== Os01g0760600 – Aspartate aminotransferase, cytoplasmic in Oryza sativa [P37833] ==

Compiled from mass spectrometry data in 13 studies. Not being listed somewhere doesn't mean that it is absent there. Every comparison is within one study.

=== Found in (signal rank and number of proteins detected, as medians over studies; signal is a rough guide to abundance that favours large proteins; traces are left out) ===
• seed	#31 of 6000 (1 study)
• leaf (Oryza sativa with Magnaporthe oryzae)	#82 of 2300 (1 study)
• cultured cells	#82 of 1900 (1 study)
• anther	#100 of 1700 (1 study)
• leaf	#390 of 6200 (7 studies, 200 to 820)
• shoot (Oryza sativa with Rhizoctonia solani)	#350 of 4300 (1 study)
• shoot	#360 of 4300 (1 study)
• seedling	#510 of 4200 (1 study)
• leaf (Oryza sativa with Schizotetranychus oryzae)	#350 of 510 (1 study)

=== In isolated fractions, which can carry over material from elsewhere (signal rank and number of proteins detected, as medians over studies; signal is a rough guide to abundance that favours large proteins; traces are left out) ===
• mature grain, starch granules	#28 of 1200 (1 study)
• shoot, extracellular vesicles	#750 of 3900 (1 study)
• shoot, extracellular vesicles (Oryza sativa with Rhizoctonia solani)	#770 of 3300 (1 study)

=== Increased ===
• Schizotetranychus oryzae infestation vs control, in leaves of greenhouse-grown Oryza sativa cv. Nipponbare plants: 1.6x (n=3)

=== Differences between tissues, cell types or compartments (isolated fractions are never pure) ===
• seed vs leaf, in Oryza sativa: 8.9x higher (n=3)